## GNB5 – guanine nucleotide binding protein (G protein), beta 5 in Sus scrofa

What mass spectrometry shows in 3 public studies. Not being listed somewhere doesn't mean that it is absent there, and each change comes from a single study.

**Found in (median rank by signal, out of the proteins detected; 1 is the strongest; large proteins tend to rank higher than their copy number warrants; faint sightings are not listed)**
• cerebral cortex: #1200 of 4600 (1 study)
• caudate nucleus: #1600 of 5100 (1 study)
• left atrium: #1700 of 5200 (1 study)
• pituitary gland: #2500 of 6400 (1 study)
• right atrium: #2800 of 5200 (1 study)
• right ventricle: #2800 of 5000 (1 study)
• left ventricle: #3100 of 5000 (1 study)